**Mus musculus Ubl7 – Ubiquitin-like protein 7**

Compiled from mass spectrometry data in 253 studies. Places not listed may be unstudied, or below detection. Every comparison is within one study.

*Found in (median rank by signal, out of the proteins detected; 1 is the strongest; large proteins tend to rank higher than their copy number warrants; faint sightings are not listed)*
• late 2-cell embryo  no. 720 of 5200 (2 studies, 160 to 1300)
• MII oocytes  no. 990 of 5200 (2 studies, 570 to 1400)
• late 1-cell embryo  no. 1000 of 5200 (2 studies, 240 to 1800)
• neuroblastoma tumor  no. 1600 of 8200 (2 studies, 1100 to 2100)
• thymus  no. 1700 of 7800 (3 studies, 950 to 2700)
• reticulocytes  no. 1000 of 2700 (1 study)
• spermatogonia  no. 1800 of 7300 (1 study)
• Hoxb8-derived macrophages  no. 1600 of 5100 (2 studies, 820 to 2400)
• oocytes and preimplantation embryos  no. 1100 of 2600 (1 study)
• neural stem cells  no. 1700 of 6000 (2 studies, 940 to 2600)
• embryo  no. 1900 of 5400 (2 studies, 1400 to 2500)
• pluripotent stem cells  no. 2200 of 7000 (1 study)
• granulosa cells  no. 1500 of 3200 (1 study)
• muscle stem cells  no. 2300 of 6900 (1 study)
• BMA3.1A7 cells  no. 2100 of 5500 (1 study)
• round spermatids  no. 2200 of 6100 (2 studies, 2200 to 2300)
• retinal progenitor cells  no. 2000 of 4700 (1 study)
• mast cells  no. 2400 of 6600 (1 study)
• embryonic stem cells  no. 2200 of 5100 (22 studies, middle half 2000 to 2400)
• morula  no. 2000 of 4300 (2 studies, 1800 to 2300)
• somites  no. 2700 of 7500 (1 study)
• anterior presomitic mesoderm  no. 2700 of 7500 (1 study)
• primary myoblasts  no. 2500 of 6000 (1 study)
• posterior presomitic mesoderm  no. 2700 of 7400 (1 study)
• neocortex  no. 2300 of 5100 (1 study)
• CD4+ T cells  no. 2700 of 6700 (4 studies, 1800 to 4900)
• spermatocytes  no. 2800 of 7000 (1 study)
• Neuro-2a cells  no. 2800 of 7200 (2 studies)
• cortical neurons  no. 2600 of 6000 (5 studies, 930 to 4800)
• pancreatic cancer cells  no. 2800 of 7100 (1 study)
• BV-2 cells  no. 2700 of 6200 (3 studies, 1800 to 3600)
• embryonic fibroblasts  no. 2700 of 6400 (17 studies, middle half 2400 to 3400)
• colon epithelial cells  no. 2300 of 4700 (1 study)
• small intestine  no. 2500 of 5200 (1 study)
• embryonic cerebral cortex  no. 2700 of 6200 (2 studies, 2400 to 3000)
• head  no. 2600 of 5800 (1 study)
• immortalized bone marrow-derived macrophages  no. 2600 of 5700 (2 studies, 2100 to 3100)
• blood progenitor cells  no. 3200 of 8300 (1 study)
• testis  no. 3100 of 7800 (4 studies, 2000 to 4200)
• blastocyst  no. 2400 of 4400 (3 studies, 1200 to 3100)
• bone marrow inflammatory monocytes  no. 3000 of 6700 (1 study)
• cortical thymic epithelial cells  no. 2000 of 2900 (1 study)
• spinal cord stem cell cultures  no. 3200 of 7700 (1 study)
• splenic red pulp macrophages  no. 3000 of 6400 (1 study)
• E0771 cells  no. 2900 of 6000 (1 study)
• gastruloids  no. 2600 of 5000 (1 study)
• skeletal muscle  no. 3200 of 7500 (2 studies, 2700 to 3800)
• bone marrow pro/pre-B cells  no. 2500 of 4200 (1 study)
• cortical neurons (Mus musculus with West Nile virus)  no. 2700 of 4800 (1 study)
• embryo head  no. 3300 of 7400 (1 study)
• midbrain  no. 2700 of 5100 (1 study)
• Hoxb8 progenitor cells  no. 2700 of 4800 (1 study)
• LM3 cells  no. 3000 of 5800 (1 study)
• dentate gyrus  no. 2700 of 4700 (1 study)
• CLU177 cells  no. 2500 of 4100 (1 study)
• MutuDC cells  no. 3200 of 6400 (1 study)
• intestine  no. 3500 of 7800 (2 studies, 3400 to 3600)
• peritoneal macrophages  no. 3300 of 6800 (1 study)
• dentate gyrus granule cell layer  no. 2500 of 3700 (1 study)
• calvarial osteoblasts  no. 2900 of 4800 (1 study)
• B cells  no. 3500 of 7100 (2 studies, 3200 to 3700)
• cytotoxic T cells  no. 3400 of 6600 (5 studies, 1800 to 3900)
• hippocampal CA pyramidal cell layer  no. 2500 of 3800 (1 study)
• NIH-3T3 cells  no. 2900 of 4900 (3 studies, 2300 to 3000)
• cerebral cortex  no. 3500 of 6900 (6 studies, 3000 to 4500)
• hepatocytes  no. 3200 of 5800 (2 studies, 1300 to 5100)
• iKras PDAC cells  no. 3000 of 5100 (1 study)
• mIMCD3 cells  no. 3100 of 5400 (1 study)
• GT1-7 cells  no. 2600 of 3700 (1 study)
• preCFU-E bone marrow progenitors  no. 2800 of 4400 (1 study)
• hepatoma cells  no. 4000 of 8600 (1 study)
• preMegE bone marrow progenitors  no. 2800 of 4200 (1 study)
• spleen  no. 4000 of 8300 (5 studies, 1600 to 5500)
• brain  no. 3600 of 6800 (14 studies, middle half 1900 to 4300)
• IMG microglial cells  no. 3900 of 7700 (2 studies, 3800 to 3900)
• CD8+ T cells  no. 3700 of 6900 (8 studies, middle half 3300 to 4000)
• microglia  no. 3500 of 6300 (3 studies, 3000 to 4600)
• γδT17 cells  no. 3500 of 6100 (1 study)
• hippocampus  no. 3600 of 6600 (12 studies, middle half 2900 to 4400)
• pancreatic islets  no. 3700 of 7000 (2 studies, 3100 to 4400)
• bone marrow-derived macrophages  no. 3600 of 6300 (6 studies, 950 to 4800)
• dorsal root ganglion  no. 4000 of 7900 (3 studies, 3400 to 4700)
• retina  no. 3500 of 5800 (3 studies, 2800 to 3800)
• ovary  no. 4100 of 7900 (1 study)
• colon  no. 4300 of 8800 (3 studies, 3500 to 5600)
• astrocytes  no. 3800 of 6800 (2 studies, 3800 to 3900)
• hippocampal neurons  no. 4000 of 7300 (2 studies, 3800 to 4200)
• prefrontal cortex  no. 3700 of 6400 (1 study)
• fibroblasts  no. 3700 of 6400 (2 studies, 3000 to 4400)
• AML cells  no. 3500 of 5600 (1 study)
• spinal cord neural stem cells  no. 3500 of 5400 (1 study)
• lung adenocarcinoma cells  no. 3500 of 5500 (1 study)
• preosteoclasts  no. 3600 of 5600 (1 study)
• liver  no. 3900 of 6600 (17 studies, middle half 2500 to 4800)
• immortalized macrophages  no. 3400 of 4900 (1 study)
• diaphragm  no. 3800 of 6100 (1 study)
• B16-F10 cells  no. 4200 of 7400 (1 study)
• cerebellum  no. 3800 of 6000 (3 studies, 3600 to 4500)
• cortex  no. 4000 of 6700 (1 study)
• bEnd.3 cells  no. 3700 of 5600 (1 study)
• activated B cells  no. 4400 of 7800 (2 studies, 3600 to 5200)
• Ba/F3 cells  no. 3800 of 5700 (1 study)
• nucleus accumbens  no. 3700 of 5400 (1 study)
• skin fibroblasts  no. 3700 of 5400 (1 study)
• T cells  no. 4200 of 6800 (2 studies, 4000 to 4300)
• primary neurons  no. 4900 of 9200 (1 study)
• kidney  no. 4400 of 7400 (6 studies, 3000 to 5700)
• Th2 cells  no. 4400 of 7200 (2 studies)
• cardiac outflow tract  no. 4100 of 6200 (1 study)
• gonadal white adipocytes  no. 4600 of 7600 (1 study)
• lung fibroblasts  no. 4400 of 7100 (1 study)
• striatum  no. 4000 of 5700 (3 studies, 2600 to 4000)
• Hepa 1-6 cells  no. 4700 of 7800 (1 study)
• lung  no. 4900 of 8400 (5 studies, 3700 to 6700)
• ML-1 cells  no. 4500 of 7000 (1 study)
• mammary xenograft tumor (Homo sapiens with Mus musculus)  no. 4900 of 8100 (1 study)
• glomeruli  no. 5300 of 9700 (1 study)
• hematopoietic progenitor cells  no. 4400 of 6600 (1 study)
• lymph node T cells  no. 4700 of 7000 (1 study)
• MIN6 cells  no. 5400 of 8300 (1 study)
• thalamus  no. 5700 of 8800 (1 study)
• spinal cord macrophages  no. 5700 of 8400 (1 study)

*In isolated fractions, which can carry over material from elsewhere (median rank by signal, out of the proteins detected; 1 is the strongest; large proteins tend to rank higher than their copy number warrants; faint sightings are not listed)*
• hippocampus, synaptosomes  no. 660 of 5000 (1 study)
• bone marrow, cytoplasm  no. 2200 of 8000 (1 study)

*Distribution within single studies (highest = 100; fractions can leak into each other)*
• thymus 100, spleen 37
• blastocyst 100, late 2-cell embryo 90, MII oocytes 77, 8-cell embryo 75, down to morula 41
• BV-2 cells 100, microglia 23
• dorsal spinal cord 100, dorsal root ganglion 77, sciatic nerve 42, paw skin 41
• fractions of neural stem cells: cytosol 100, whole 61, nucleus 11

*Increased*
• activated vs naive [primary B cells from mouse lymph nodes]: 3.9x (n=3)
• anti-IgM (40 h) vs naive [B cells purified from lymph nodes of adult C57BL/6 mice]: 1.9x (n=3)
• anti-IgM + anti-CD40 (40 h) vs naive [B cells purified from lymph nodes of adult C57BL/6 mice]: 1.8x (n=3)
• anti-IgM + anti-CD40 + IL-4 (40 h) vs naive [B cells purified from lymph nodes of adult C57BL/6 mice]: 2.1x (n=3)
• anti-IgM + IL-4 (40 h) vs naive [B cells purified from lymph nodes of adult C57BL/6 mice]: 2.1x (n=3)
• blastocyst vs full-grown oocyte [blastocysts from C57BL/6J female x PWK/PhJ male mice, cultured in vitro from 8-cell embryos vs full-grown oocytes of C57BL/6J female mice]: 2x (n=2)
• XO vs XX wild type [female 1.8 XX mouse embryonic stem cells]: 1.5x (n=6)
• 8 weeks high-fat diet vs 8 weeks regular chow [epididymal visceral white adipose tissue of mice]: 3.8x (n=5)
• medium from Atg7 knockout adipocytes vs medium from wild type adipocytes, both on high-fat diet [medium conditioned for 24 h by gonadal white adipose tissue adipocytes from high-fat-diet-fed mice]: 1.5x (n=4)
• LPS (6 h) vs untreated [immortalized mouse macrophages (wild type)]: 1.8x (n=3)
• high-fat diet-induced obesity vs chow-fed control [inguinal white adipose tissue of adult male C57BL/6J mice]: 2.4x (n=5)
• ischemia-reperfusion injury vs sham, both on control diet [kidney of male mice]: 1.6x (n=3)
• CDAHFD vs regular chow [liver of mice]: 1.5x (n=6)
• advanced NASH (fibrotic) vs normal [liver of mice]: 4x (n=8)
• liver-specific Lonp1 knockout vs wild type [liver of mice]: 1.8x (n=3)
• hepatocyte-specific Atg7 knockout vs control [cytoplasmic fraction of livers from 3-month-old C57BL/6 mice]: 2.9x
• hepatocyte Atg7 knockout with p62 S351A vs control [cytoplasmic fraction of livers from 3-month-old C57BL/6 mice]: 4.1x
• postnatal day 15 vs day 10 [oocytes isolated from mouse ovaries]: 1.6x (n=6)

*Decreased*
• Eif4a1 knockout vs wild type [splenic B cells from Cd23-cre mice activated for 24 h on CD40L-expressing feeder cells with IL-4]: 2x (n=3)
• Beng50 vs untreated, wild-type cells [cultured mouse cells with wild-type ZNG1]: 2.1x (n=4)
• Elp3 knockout vs control, both DMSO [mouse EPP2 pancreatic cancer cells with doxycycline-induced Cas9]: 2x (n=5)
• Ctu1 knockout vs control, both with 50 nM rapamycin [mouse EPP2 pancreatic cancer cells with doxycycline-induced Cas9]: 1.7x (n=5)
• 6-AN/Cys@ZIF-8 (24 h) vs untreated [mouse Hepa1-6 hepatoma cells]: 1.9x (n=4)
• day 4 neutrophils vs day 0 progenitors, control cells [neutrophils differentiated from mouse Hoxb8 cells for 4 days vs mouse Hoxb8 cell-derived progenitors, before differentiation]: quantified only in d0 control (n=3)
• 4 weeks vs 1 week of age [kidney of C57BL/6J mice]: 1.8x (n=10)
• p62 T352A knock-in vs p62 wild type, both with hepatocyte Atg7 knockout [cytoplasmic fraction of livers from 3-month-old C57BL/6 mice]: 3.2x
• 8F mini-oocytes (day 21) vs in vivo fully grown oocytes [oocyte-like cells (mini-oocytes) induced in culture from mouse embryonic stem cells vs fully grown oocytes collected from ovaries of mice]: 1.6x (n=3)
• morula vs 8-cell embryo [mouse oocytes and preimplantation embryos]: 1.8x (n=3)
• cycloheximide vs control [mouse NIH/3T3 fibroblasts]: 1.8x (n=4)
• postnatal day 5 vs day 2 [oocytes isolated from mouse ovaries]: 2.2x (n=6)
• heat stress vs control [mouse RAW264.7 macrophage cells]: 1.5x (n=3)

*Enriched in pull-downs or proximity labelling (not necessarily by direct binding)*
• Anxa1-Cre APEX2 pull-down vs Cre-negative control, Lrrk2 G2019S vehicle [streptavidin pull-downs of APEX2-biotinylated proteins from the striatum of adult mice with Anxa1-Cre-targeted dopamine axons]: quantified only in G2019S vehicle (n=3)

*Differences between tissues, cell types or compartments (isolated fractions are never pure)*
• cTECs vs mTECs [Mus musculus]: 1.3x higher (n=3)
• kidney vs brain [Mus musculus]: 1.5x lower (n=2)
• kidney vs liver, ZT4 [Mus musculus nuclear extract]: 1.9x higher (n=3)
• nucleus vs whole cell input [mouse neural stem cells]: 5.8x lower (n=4)
• nucleus vs cytosol [mouse neural stem cells]: 9.9x lower (n=4)
• thymus vs spleen [Mus musculus]: 2.3x higher (n=3)

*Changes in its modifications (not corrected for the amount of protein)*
• S2 phosphorylation (Q91W67): etoposide (0.5 µM, 4 h) vs untreated [mouse embryonic stem cells grown in SILAC medium]: 2.3x higher (n=2)
• S2 phosphorylation (Q91W67): 4OHT induction of cRAF-ErT2 (2 h) vs non-induced, both with DMSO [Erk1-knockout, Erk2-null mouse embryonic stem cells expressing analogue-sensitive Erk2 Q103A and inducible cRAF-ErT2]: 3.5x higher (n=3)
• S2 phosphorylation (Q91W67): 1-NM-PP1 vs DMSO pretreatment, both with 4OHT induction [Erk1-knockout, Erk2-null mouse embryonic stem cells expressing analogue-sensitive Erk2 Q103A and inducible cRAF-ErT2]: 3.1x lower (n=3)
• S230 phosphorylation (Q91W67): EPO vs untreated, wild-type JAK2 [mouse Ba/F3 pro-B cells expressing JAK2]: 2.8x higher (n=4)
• S230 phosphorylation (Q91W67): TrkC D240A;D242A knock-in vs wild type [cortex of 4-6 week-old mice]: 1.4x lower (n=4)